**TG 16:0_25:0_18:1**

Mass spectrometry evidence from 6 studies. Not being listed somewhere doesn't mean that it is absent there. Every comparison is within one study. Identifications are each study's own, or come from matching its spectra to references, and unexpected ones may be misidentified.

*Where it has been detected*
* HCT116 spheroids (Homo sapiens) [1 study]
* HT-29 spheroids (Homo sapiens) [1 study]
* MIA PaCa-2 cells (Homo sapiens) [1 study]
* adrenal gland (Mus musculus) [1 study]
* lung airways (Mus musculus) [1 study]
* adipose tissue (Mus musculus) [1 study]
* blood plasma (Rattus norvegicus) [1 study]

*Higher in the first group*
* after meal vs before meal, control low-fat diet — blood plasma of rats fed a low-fat control diet — 1.9× (n=10)